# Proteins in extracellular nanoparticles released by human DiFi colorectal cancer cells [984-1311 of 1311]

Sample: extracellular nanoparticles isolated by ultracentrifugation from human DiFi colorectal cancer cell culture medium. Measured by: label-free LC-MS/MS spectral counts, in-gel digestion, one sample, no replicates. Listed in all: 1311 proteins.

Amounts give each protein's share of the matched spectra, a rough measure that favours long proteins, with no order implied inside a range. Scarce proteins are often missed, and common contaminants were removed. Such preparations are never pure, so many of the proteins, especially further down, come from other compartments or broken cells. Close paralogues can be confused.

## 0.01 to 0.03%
Gene,Protein id,Description,Usual location
ABHD14B,Q96IU4,Putative protein-lysine deacylase ABHD14B,cytoplasm and nucleus
ACACA,Q13085,Acetyl-CoA carboxylase 1,cytoplasm and cytosol
ACAT1,P24752,"Acetyl-CoA acetyltransferase, mitochondrial",mitochondrion
ACTR10,Q9NZ32,Actin-related protein 10,cytoplasm and cytoskeleton
ADD1,P35611,Alpha-adducin,cytoplasm and cytoskeleton
ADNP,Q9H2P0,Activity-dependent neuroprotector homeobox protein,nucleus and chromosome
ADRM1,Q16186,Proteasomal ubiquitin receptor ADRM1,cytoplasm and nucleus
AFDN,P55196,Afadin,cell junction and adherens junction
AHCTF1,Q8WYP5,Protein ELYS,cytoplasm and nucleus
AIMP1,Q12904,Aminoacyl tRNA synthase complex-interacting multifunctional protein 1,nucleus and cytoplasm
AMACR,Q9UHK6,Alpha-methylacyl-CoA racemase,peroxisome and mitochondrion
ANAPC5,Q9UJX4,Anaphase-promoting complex subunit 5,nucleus and cytoplasm
ANAPC7,Q9UJX3,Anaphase-promoting complex subunit 7,cytoplasm and cytoskeleton
ANXA2,P07355,Annexin A2,secreted and extracellular space
AP1S2,P56377,AP-1 complex subunit sigma-2,Golgi and cytoplasmic vesicle membrane
APPL1,Q9UKG1,DCC-interacting protein 13-alpha,early endosome membrane and nucleus
ARFGEF1,Q9Y6D6,Brefeldin A-inhibited guanine nucleotide-exchange protein 1,cytoplasm and perinuclear region
ARHGAP1,Q07960,Rho GTPase-activating protein 1,cytoplasm
ARHGAP35,Q9NRY4,Rho GTPase-activating protein 35,cytoplasm and cytoskeleton
ARHGEF7,Q14155,Rho guanine nucleotide exchange factor 7,cell junction and focal adhesion
ARL6IP1,Q15041,ADP-ribosylation factor-like protein 6-interacting protein 1,endomembrane system and endoplasmic reticulum
ATL2,Q8NHH9,Atlastin-2,endoplasmic reticulum
ATP6AP1,Q15904,V-type proton ATPase subunit S1,endoplasmic reticulum and cytoplasmic vesicle
B3GNT5,Q9BYG0,"Lactosylceramide 1,3-N-acetyl-beta-D-glucosaminyltransferase",Golgi
B4GALT4,O60513,"Beta-1,4-galactosyltransferase 4",Golgi and secreted
B4GALT5,O43286,"Beta-1,4-galactosyltransferase 5",Golgi
BLVRB,P30043,Flavin reductase (NADPH),cytoplasm
BSG,P35613,Basigin,melanosome and cell membrane
BZW1,Q7L1Q6,eIF5-mimic protein 2,
CADPS,Q9ULU8,Calcium-dependent secretion activator 1,synapse and cytoplasmic vesicle
CASP6,P55212,Caspase-6,cytoplasm and nucleus
CBS,P35520,Cystathionine beta-synthase,cytoplasm and nucleus
CBX3,Q13185,Chromobox protein homolog 3,nucleus
CCDC22,O60826,Coiled-coil domain-containing protein 22,endosome and cytoplasm
CDC16,Q13042,Cell division cycle protein 16 homolog,cytoplasm and cytoskeleton
CDHR1,Q96JP9,Cadherin-related family member 1,cell membrane
CHAF1B,Q13112,Chromatin assembly factor 1 subunit B,nucleus and cytoplasm
CHM,P24386,Rab proteins geranylgeranyltransferase component A 1,cytoplasm and cytosol
CIT,O14578,Citron Rho-interacting kinase,cytoplasm
CLDN1,O95832,Claudin-1,cell junction and tight junction
CLIC4,Q9Y696,Chloride intracellular channel protein 4,cytoplasm and cytoskeleton
CLSTN3,Q9BQT9,Calsyntenin-3,postsynaptic cell membrane and endoplasmic reticulum
CNOT10,Q9H9A5,CCR4-NOT transcription complex subunit 10,cytoplasm and nucleus
CNOT9,Q92600,CCR4-NOT transcription complex subunit 9,nucleus and cytoplasm
COG2,Q14746,Conserved oligomeric Golgi complex subunit 2,Golgi
COLGALT1,Q8NBJ5,Procollagen galactosyltransferase 1,endoplasmic reticulum
CPSF3,Q9UKF6,Cleavage and polyadenylation specificity factor subunit 3,nucleus
CPSF6,Q16630,Cleavage and polyadenylation specificity factor subunit 6,nucleus and nucleoplasm
CPSF7,Q8N684,Cleavage and polyadenylation specificity factor subunit 7,nucleus and cytoplasm
CSDE1,O75534,Cold shock domain-containing protein E1,cytoplasm and stress granule
CSK,P41240,Tyrosine-protein kinase CSK,cytoplasm and cell membrane
CSTF1,Q05048,Cleavage stimulation factor subunit 1,nucleus
CTBP1,Q13363,C-terminal-binding protein 1,cytoplasm and nucleus
CTH,P32929,Cystathionine gamma-lyase,cytoplasm
CTNNA1,P35221,Catenin alpha-1,cytoplasm and cytoskeleton
CTSB,P07858,Cathepsin B,lysosome and melanosome
DAZAP1,Q96EP5,DAZ-associated protein 1,cytoplasm and nucleus
DCAF11,Q8TEB1,DDB1- and CUL4-associated factor 11,
DCPS,Q96C86,m7GpppX diphosphatase,cytoplasm and nucleus
DCTN4,Q9UJW0,Dynactin subunit 4,cytoplasm and cytoskeleton
DCXR,Q7Z4W1,L-xylulose reductase,membrane
DEK,P35659,Protein DEK,nucleus
DLD,P09622,"Dihydrolipoyl dehydrogenase, mitochondrial",mitochondrion and nucleus
DNAJC13,O75165,DnaJ homolog subfamily C member 13,early endosome and early endosome membrane
DNAJC3,Q13217,DnaJ homolog subfamily C member 3,endoplasmic reticulum
DNASE1,P24855,Deoxyribonuclease-1,secreted and zymogen granule
DNM1L,O00429,Dynamin-1-like protein,cytoplasm and cytosol
DNPH1,O43598,5-hydroxymethyl-dUMP N-hydrolase,cytoplasm and nucleus
DSC2,Q02487,Desmocollin-2,cell membrane and cell junction
DSG2,Q14126,Desmoglein-2,cell membrane and cell junction
DUSP23,Q9BVJ7,Dual specificity protein phosphatase 23,cytoplasm and cytosol
DYNC1LI2,O43237,Cytoplasmic dynein 1 light intermediate chain 2,cytoplasm and cytoskeleton
EEFSEC,P57772,Selenocysteine-specific elongation factor,cytoplasm and nucleus
EHD3,Q9NZN3,EH domain-containing protein 3,recycling endosome membrane and cell membrane
EIF1AX,P47813,"Eukaryotic translation initiation factor 1A, X-chromosomal",cytoplasm
EIF2A,Q9BY44,Eukaryotic translation initiation factor 2A,
EIF2B3,Q9NR50,Translation initiation factor eIF2B subunit gamma,cytoplasm and cytosol
EIF2B4,Q9UI10,Translation initiation factor eIF2B subunit delta,cytoplasm and cytosol
EIF4G1,Q04637,Eukaryotic translation initiation factor 4 gamma 1,cytoplasm and nucleus
EIF5B,O60841,Eukaryotic translation initiation factor 5B,cytoplasm
ELOB,Q15370,Elongin-B,nucleus
EPB41L1,Q9H4G0,Band 4.1-like protein 1,cytoplasm and cytoskeleton
EXOSC2,Q13868,Exosome complex component RRP4,cytoplasm and nucleus
EXOSC9,Q06265,Exosome complex component RRP45,cytoplasm and nucleus
FABP1,P07148,"Fatty acid-binding protein, liver",cytoplasm
FAHD1,Q6P587,"Oxaloacetate tautomerase FAHD1, mitochondrial",mitochondrion and cytoplasm
FAM98B,Q52LJ0,Protein FAM98B,nucleus and cytoplasm
FANCI,Q9NVI1,Fanconi anemia group I protein,nucleus and cytoplasm
FCSK,Q8N0W3,L-fucose kinase,
FLAD1,Q8NFF5,FAD synthase,mitochondrion and cytoplasm
FNTA,P49354,Protein farnesyltransferase/geranylgeranyltransferase type-1 subunit alpha,
G3BP1,Q13283,Ras GTPase-activating protein-binding protein 1,cytoplasm and cytosol
GALC,P54803,Galactocerebrosidase,lysosome
GALK1,P51570,Galactokinase,
GALK2,Q01415,N-acetylgalactosamine kinase,
GALM,Q96C23,Galactose mutarotase,cytoplasm
GALNT6,Q8NCL4,Polypeptide N-acetylgalactosaminyltransferase 6,Golgi
GAS6,Q14393,Growth arrest-specific protein 6,secreted
GCLM,P48507,Glutamate--cysteine ligase regulatory subunit,
GDI2,P50395,Rab GDP dissociation inhibitor beta,cytoplasm and membrane
GEMIN5,Q8TEQ6,Gem-associated protein 5,nucleus and nucleoplasm
GET4,Q7L5D6,Golgi to ER traffic protein 4 homolog,cytoplasm and cytosol
GIT1,Q9Y2X7,ARF GTPase-activating protein GIT1,cytoplasm and synapse
GLO1,Q04760,Lactoylglutathione lyase,
GLT8D1,Q68CQ7,Glycosyltransferase 8 domain-containing protein 1,membrane
GNAS,P63092,Guanine nucleotide-binding protein G(s) subunit alpha isoforms short,cell membrane
GNB2,P62879,Guanine nucleotide-binding protein G(I)/G(S)/G(T) subunit beta-2,cytoplasm and perinuclear region
GNL1,P36915,Guanine nucleotide-binding protein-like 1,
GORASP2,Q9H8Y8,Golgi reassembly-stacking protein 2,Golgi and endoplasmic reticulum
GPX1,P07203,Glutathione peroxidase 1,cytoplasm and mitochondrion
GRB2,P62993,Growth factor receptor-bound protein 2,nucleus and cytoplasm
GRHPR,Q9UBQ7,Glyoxylate reductase/hydroxypyruvate reductase,
GSTO1,P78417,Glutathione S-transferase omega-1,cytoplasm and cytosol
H2BC26,Q8N257,Histone H2B type 3-B,nucleus and chromosome
HEATR3,Q7Z4Q2,HEAT repeat-containing protein 3,
HEATR5A,Q86XA9,HEAT repeat-containing protein 5A,
HIP1R,O75146,Huntingtin-interacting protein 1-related protein,cytoplasm and perinuclear region
HNRNPA1,P09651,Heterogeneous nuclear ribonucleoprotein A1,nucleus and cytoplasm
HNRNPA3,P51991,Heterogeneous nuclear ribonucleoprotein A3,nucleus
HPRT1,P00492,Hypoxanthine-guanine phosphoribosyltransferase,cytoplasm
HS3ST1,O14792,Heparan sulfate glucosamine 3-O-sulfotransferase 1,Golgi
HSD17B10,Q99714,3-hydroxyacyl-CoA dehydrogenase type-2,mitochondrion
HSPA13,P48723,Heat shock 70 kDa protein 13,microsome and endoplasmic reticulum
HTATSF1,O43719,17S U2 SnRNP complex component HTATSF1,nucleus and chromosome
HTRA1,Q92743,Serine protease HTRA1,cell membrane and secreted
IDH3A,P50213,"Isocitrate dehydrogenase [NAD] subunit alpha, mitochondrial",mitochondrion
IDI1,Q13907,Isopentenyl-diphosphate Delta-isomerase 1,peroxisome
ILKAP,Q9H0C8,Integrin-linked kinase-associated serine/threonine phosphatase 2C,cytoplasm
IMPDH1,P20839,Inosine-5'-monophosphate dehydrogenase 1,cytoplasm and nucleus
ISOC2,Q96AB3,Isochorismatase domain-containing protein 2,cytoplasm and nucleus
ITGAV,P06756,Integrin alpha-V,cell membrane and cell junction
ITGB5,P18084,Integrin beta-5,cell membrane
KBTBD4,Q9NVX7,Kelch repeat and BTB domain-containing protein 4,
KCNAB2,Q13303,Voltage-gated potassium channel subunit beta-2,cytoplasm and membrane
KHDRBS1,Q07666,"KH domain-containing, RNA-binding, signal transduction-associated protein 1",nucleus and cytoplasm
LDLR,P01130,Low-density lipoprotein receptor,cell membrane and membrane
LRP5,O75197,Low-density lipoprotein receptor-related protein 5,membrane and endoplasmic reticulum
LRRC47,Q8N1G4,Leucine-rich repeat-containing protein 47,
LTA4H,P09960,Leukotriene A-4 hydrolase,cytoplasm
LTBP1,Q14766,Latent-transforming growth factor beta-binding protein 1,secreted and extracellular space
MAN2C1,Q9NTJ4,Alpha-mannosidase 2C1,cytoplasm
MAP2K2,P36507,Dual specificity mitogen-activated protein kinase kinase 2,cytoplasm and membrane
MAT2B,Q9NZL9,Methionine adenosyltransferase 2 subunit beta,
MCMBP,Q9BTE3,Mini-chromosome maintenance complex-binding protein,nucleus
MDK,P21741,Midkine,secreted
MED14,O60244,Mediator of RNA polymerase II transcription subunit 14,nucleus
MELTF,P08582,Melanotransferrin,cell membrane
MFAP2,P55001,Microfibrillar-associated protein 2,secreted and extracellular space
MGAT5,Q09328,"Alpha-1,6-mannosylglycoprotein 6-beta-N-acetylglucosaminyltransferase A",Golgi and secreted
MIF,P14174,Macrophage migration inhibitory factor,secreted and cytoplasm
MLEC,Q14165,Malectin,endoplasmic reticulum
MOV10,Q9HCE1,Helicase MOV-10,cytoplasm and p-body
MPST,P25325,3-mercaptopyruvate sulfurtransferase,cytoplasm and mitochondrion
MSH6,P52701,DNA mismatch repair protein Msh6,nucleus and chromosome
MVD,P53602,Diphosphomevalonate decarboxylase,cytoplasm
MYO1D,O94832,Unconventional myosin-Id,cytoplasm and perikaryon
NAA25,Q14CX7,"N-alpha-acetyltransferase 25, NatB auxiliary subunit",cytoplasm
NAA50,Q9GZZ1,N-alpha-acetyltransferase 50,cytoplasm and nucleus
NAAA,Q02083,N-acylethanolamine-hydrolyzing acid amidase,lysosome and membrane
NAGK,Q9UJ70,N-acetyl-D-glucosamine kinase,
NAP1L1,P55209,Nucleosome assembly protein 1-like 1,nucleus and melanosome
NAPA,P54920,Alpha-soluble NSF attachment protein,cell membrane
NAT10,Q9H0A0,RNA cytidine acetyltransferase,nucleus and nucleolus
NCAPD2,Q15021,Condensin complex subunit 1,nucleus and cytoplasm
NCBP2,P52298,Nuclear cap-binding protein subunit 2,nucleus and cytoplasm
NHLRC3,Q5JS37,NHL repeat-containing protein 3,secreted
NME1,P15531,Nucleoside diphosphate kinase A,cytoplasm and nucleus
NMT1,P30419,Glycylpeptide N-tetradecanoyltransferase 1,cytoplasm and cytosol
NPEPL1,Q8NDH3,Probable aminopeptidase NPEPL1,
NSFL1C,Q9UNZ2,NSFL1 cofactor p47,nucleus and Golgi
NUCB1,Q02818,Nucleobindin-1,Golgi and cytoplasm
NUDT21,O43809,Cleavage and polyadenylation specificity factor subunit 5,nucleus and cytoplasm
NUP160,Q12769,Nuclear pore complex protein Nup160,nucleus and nuclear pore complex
NUP214,P35658,Nuclear pore complex protein Nup214,nucleus and nuclear pore complex
NUP54,Q7Z3B4,Nucleoporin p54,nucleus and nuclear pore complex
NUP88,Q99567,Nuclear pore complex protein Nup88,nucleus and nuclear pore complex
OGA,O60502,Protein O-GlcNAcase,nucleus and cytoplasm
OXSM,Q9NWU1,"3-oxoacyl-[acyl-carrier-protein] synthase, mitochondrial",mitochondrion
OXSR1,O95747,Serine/threonine-protein kinase OSR1,cytoplasm
PAFAH1B3,Q15102,Platelet-activating factor acetylhydrolase IB subunit alpha1,cytoplasm
PAPOLA,P51003,Poly(A) polymerase alpha,cytoplasm and nucleus
PARK7,Q99497,Parkinson disease protein 7,cell membrane and cytoplasm
PDCD2L,Q9BRP1,Programmed cell death protein 2-like,
PDCD4,Q53EL6,Programmed cell death protein 4,nucleus and cytoplasm
PITRM1,Q5JRX3,"Presequence protease, mitochondrial",mitochondrion
PKP3,Q9Y446,Plakophilin-3,nucleus and cell junction
PLAU,P00749,Urokinase-type plasminogen activator,secreted
PLCB3,Q01970,"1-phosphatidylinositol 4,5-bisphosphate phosphodiesterase beta-3",cytoplasm and membrane
PNP,P00491,Purine nucleoside phosphorylase,cytoplasm
POF1B,Q8WVV4,Protein POF1B,cell junction and tight junction
POLA2,Q14181,DNA polymerase alpha subunit B,nucleus
POLD1,P28340,DNA polymerase delta catalytic subunit,nucleus
POLR1B,Q9H9Y6,DNA-directed RNA polymerase I subunit RPA2,nucleus and nucleolus
POLR1C,O15160,DNA-directed RNA polymerases I and III subunit RPAC1,nucleus and nucleolus
POP1,Q99575,Ribonucleases P/MRP protein subunit POP1,nucleus and nucleolus
PPID,Q08752,Peptidyl-prolyl cis-trans isomerase D,cytoplasm and nucleus
PPME1,Q9Y570,Protein phosphatase methylesterase 1,
PPP3CA,Q08209,Protein phosphatase 3 catalytic subunit alpha,cytoplasm and cell membrane
PRCP,P42785,Lysosomal Pro-X carboxypeptidase,lysosome
PRKAA1,Q13131,5'-AMP-activated protein kinase catalytic subunit alpha-1,cytoplasm and nucleus
PRMT3,O60678,Protein arginine N-methyltransferase 3,cytoplasm and cytosol
PRPF40A,O75400,Pre-mRNA-processing factor 40 homolog A,nucleus
PRPSAP1,Q14558,Phosphoribosyl pyrophosphate synthase-associated protein 1,
PRPSAP2,O60256,Phosphoribosyl pyrophosphate synthase-associated protein 2,
PRSS22,Q9GZN4,Brain-specific serine protease 4,secreted
PSMB10,P40306,Proteasome subunit beta type-10,cytoplasm and nucleus
PSME1,Q06323,Proteasome activator complex subunit 1,
PSMG1,O95456,Proteasome assembly chaperone 1,cytoplasm and endoplasmic reticulum
PTGES3,Q15185,Prostaglandin E synthase 3,cytoplasm
PTPN23,Q9H3S7,Tyrosine-protein phosphatase non-receptor type 23,nucleus and cytoplasm
PTPN6,P29350,Tyrosine-protein phosphatase non-receptor type 6,cytoplasm and nucleus
PTPRF,P10586,Receptor-type tyrosine-protein phosphatase F,membrane
PUS7,Q96PZ0,Pseudouridylate synthase 7 homolog,nucleus
PYCR2,Q96C36,Pyrroline-5-carboxylate reductase 2,cytoplasm and mitochondrion
QDPR,P09417,Dihydropteridine reductase,
QNG1,Q5T6V5,Queuosine 5'-phosphate N-glycosylase/hydrolase,
RAB11B,Q15907,Ras-related protein Rab-11B,recycling endosome membrane and cytoplasmic vesicle
RAB35,Q15286,Ras-related protein Rab-35,cell membrane and membrane
RAB3GAP1,Q15042,Rab3 GTPase-activating protein catalytic subunit,cytoplasm and endoplasmic reticulum
RAB6A,P20340,Ras-related protein Rab-6A,Golgi and cytoplasmic vesicle
RAB8A,P61006,Ras-related protein Rab-8A,cell membrane and Golgi
RABGGTA,Q92696,Geranylgeranyl transferase type-2 subunit alpha,
RALGAPB,Q86X10,Ral GTPase-activating protein subunit beta,
RANBP1,P43487,Ran-specific GTPase-activating protein,
RB1,P06400,Retinoblastoma-associated protein,nucleus and cytoplasm
RBBP4,Q09028,Histone-binding protein RBBP4,nucleus and chromosome
RBBP5,Q15291,Retinoblastoma-binding protein 5,nucleus
RBM39,Q14498,RNA-binding protein 39,nucleus
RELA,Q04206,Transcription factor p65,nucleus and cytoplasm
RIOX2,Q8IUF8,Ribosomal oxygenase 2,nucleus and nucleolus
RMC1,Q96DM3,Regulator of MON1-CCZ1 complex,lysosome and late endosome membrane
RNF20,Q5VTR2,E3 ubiquitin-protein ligase BRE1A,nucleus
RPL14,P50914,Large ribosomal subunit protein eL14,cytoplasm
RPL19,P84098,Large ribosomal subunit protein eL19,cytoplasm
RPL21,P46778,Large ribosomal subunit protein eL21,cytoplasm and cytosol
RPL22,P35268,Large ribosomal subunit protein eL22,cytoplasm
RPL23,P62829,Large ribosomal subunit protein uL14,cytoplasm
RPL27,P61353,Large ribosomal subunit protein eL27,cytoplasm and cytosol
RPL3,P39023,Large ribosomal subunit protein uL3,nucleus and nucleolus
RPL34,P49207,Large ribosomal subunit protein eL34,cytoplasm and cytosol
RPL38,P63173,Large ribosomal subunit protein eL38,cytoplasm
RPL9,P32969,Large ribosomal subunit protein uL6,cytoplasm
RPP40,O75818,Ribonuclease P protein subunit p40,nucleus and nucleolus
RPS23,P62266,Small ribosomal subunit protein uS12,cytoplasm and cytosol
RPS25,P62851,Small ribosomal subunit protein eS25,cytoplasm
RPS26P11,Q5JNZ5,Putative ribosomal protein eS26-like,
RPS8,P62241,Small ribosomal subunit protein eS8,cytoplasm and membrane
RRM2,P31350,Ribonucleoside-diphosphate reductase subunit M2,cytoplasm and nucleus
S100A4,P26447,Protein S100-A4,secreted and nucleus
SCLY,Q96I15,Selenocysteine lyase,cytoplasm and cytosol
SCPEP1,Q9HB40,Retinoid-inducible serine carboxypeptidase,secreted
SDF2,Q99470,Stromal cell-derived factor 2,secreted
SDF4,Q9BRK5,45 kDa calcium-binding protein,Golgi and cytoplasm
SEC16A,O15027,Protein transport protein Sec16A,endoplasmic reticulum and Golgi
SEC24A,O95486,Protein transport protein Sec24A,cytoplasmic vesicle and copii-coated vesicle membrane
SEC24D,O94855,Protein transport protein Sec24D,cytoplasmic vesicle and copii-coated vesicle membrane
SEMA3C,Q99985,Semaphorin-3C,secreted
SERINC5,Q86VE9,Serine incorporator 5,cell membrane and cytoplasm
SF3A1,Q15459,Splicing factor 3A subunit 1,nucleus
SF3B5,Q9BWJ5,Splicing factor 3B subunit 5,nucleus
SGSH,P51688,N-sulphoglucosamine sulphohydrolase,lysosome
SGTA,O43765,Small glutamine-rich tetratricopeptide repeat-containing protein alpha,cytoplasm and nucleus
SKIC2,Q15477,Superkiller complex protein 2,nucleus and cytoplasm
SKIC8,Q9GZS3,Superkiller complex protein 8,nucleus and cytoplasm
SKP1,P63208,S-phase kinase-associated protein 1,
SMARCA2,P51531,SWI/SNF-related matrix-associated actin-dependent regulator of chromatin subfamily A member 2,nucleus
SMARCC2,Q8TAQ2,SWI/SNF complex subunit SMARCC2,nucleus
SMC6,Q96SB8,Structural maintenance of chromosomes protein 6,nucleus and chromosome
SNRNP40,Q96DI7,U5 small nuclear ribonucleoprotein 40 kDa protein,nucleus
SNRPD3,P62318,Small nuclear ribonucleoprotein Sm D3,cytoplasm and cytosol
SNX9,Q9Y5X1,Sorting nexin-9,cytoplasmic vesicle membrane and cell membrane
SORT1,Q99523,Sortilin,Golgi and endosome membrane
SRM,P19623,Spermidine synthase,
SRP68,Q9UHB9,Signal recognition particle subunit SRP68,cytoplasm and nucleus
SRP72,O76094,Signal recognition particle subunit SRP72,cytoplasm and endoplasmic reticulum
SRPK1,Q96SB4,SRSF protein kinase 1,cytoplasm and nucleus
ST3GAL4,Q11206,"CMP-N-acetylneuraminate-beta-galactosamide-alpha-2,3-sialyltransferase 4",Golgi and secreted
STAG1,Q8WVM7,Cohesin subunit SA-1,nucleus and chromosome
STRN,O43815,Striatin,cytoplasm and membrane
STRN4,Q9NRL3,Striatin-4,cytoplasm
SUCLA2,Q9P2R7,"Succinate--CoA ligase [ADP-forming] subunit beta, mitochondrial",mitochondrion
SUCLG1,P53597,"Succinate--CoA ligase [ADP/GDP-forming] subunit alpha, mitochondrial",mitochondrion
SUCLG2,Q96I99,"Succinate--CoA ligase [GDP-forming] subunit beta, mitochondrial",mitochondrion
SUGT1,Q9Y2Z0,Protein SGT1 homolog,cytoplasm and nucleus
SUPT6H,Q7KZ85,Transcription elongation factor SPT6,nucleus
SWAP70,Q9UH65,Switch-associated protein 70,cytoplasm and cell membrane
TARDBP,Q13148,TAR DNA-binding protein 43,nucleus and cytoplasm
TASOR,Q9UK61,Protein TASOR,nucleus and chromosome
TBC1D4,O60343,TBC1 domain family member 4,cytoplasm
TGFB1,P01137,Transforming growth factor beta-1 proprotein,secreted and extracellular space
THAP12,O43422,52 kDa repressor of the inhibitor of the protein kinase,
THOC1,Q96FV9,THO complex subunit 1,nucleus and nucleoplasm
THOC7,Q6I9Y2,THO complex subunit 7,cytoplasm and nucleus
TIAL1,Q01085,Nucleolysin TIAR,nucleus and cytoplasm
TOP3A,Q13472,DNA topoisomerase 3-alpha,mitochondrion
TPM4,P67936,Tropomyosin alpha-4 chain,cytoplasm and cytoskeleton
TPT1,P13693,Translationally-controlled tumor protein,cytoplasm
TRIM16,O95361,Tripartite motif-containing protein 16,cytoplasm
TSKU,Q8WUA8,Tsukushi,secreted
TSNAX,Q99598,Translin-associated protein X,cytoplasm and perinuclear region
TTN,Q8WZ42,Titin,cytoplasm and nucleus
TUBB3,Q13509,Tubulin beta-3 chain,cytoplasm and cytoskeleton
TXN,P10599,Thioredoxin,nucleus and cytoplasm
TXNDC5,Q8NBS9,Thioredoxin domain-containing protein 5,endoplasmic reticulum
U2AF2,P26368,Splicing factor U2AF 65 kDa subunit,nucleus
U2SURP,O15042,U2 snRNP-associated SURP motif-containing protein,nucleus
UBE2O,Q9C0C9,(E3-independent) E2 ubiquitin-conjugating enzyme,cytoplasm and nucleus
UBE2Z,Q9H832,Ubiquitin-conjugating enzyme E2 Z,cytoplasm and nucleus
UBR1,Q8IWV7,E3 ubiquitin-protein ligase UBR1,cytoplasm and cytosol
UBXN1,Q04323,UBX domain-containing protein 1,cytoplasm
UPF2,Q9HAU5,Regulator of nonsense transcripts 2,cytoplasm and perinuclear region
USP15,Q9Y4E8,Ubiquitin carboxyl-terminal hydrolase 15,cytoplasm and nucleus
USP19,O94966,Ubiquitin carboxyl-terminal hydrolase 19,endoplasmic reticulum
USP39,Q53GS9,Ubiquitin carboxyl-terminal hydrolase 39,nucleus
UTP4,Q969X6,U3 small nucleolar RNA-associated protein 4 homolog,nucleus and nucleolus
UXS1,Q8NBZ7,UDP-glucuronic acid decarboxylase 1,Golgi
VAC14,Q08AM6,Protein VAC14 homolog,endosome membrane and microsome membrane
VBP1,P61758,Prefoldin subunit 3,cytoplasm and nucleus
VPS50,Q96JG6,Syndetin,recycling endosome and membrane
WASF2,Q9Y6W5,Actin-binding protein WASF2,cytoplasm and cytoskeleton
WASHC4,Q2M389,WASH complex subunit 4,early endosome
WASHC5,Q12768,WASH complex subunit 5,cytoplasm and cytosol
WDR33,Q9C0J8,pre-mRNA 3' end processing protein WDR33,nucleus
WDR43,Q15061,WD repeat-containing protein 43,nucleus and nucleolus
WDR82,Q6UXN9,WD repeat-containing protein 82,nucleus and chromosome
XYLB,O75191,Xylulose kinase,
YARS1,P54577,"Tyrosine--tRNA ligase, cytoplasmic",cytoplasm and nucleus
ZW10,O43264,Centromere/kinetochore protein zw10 homolog,cytoplasm and endoplasmic reticulum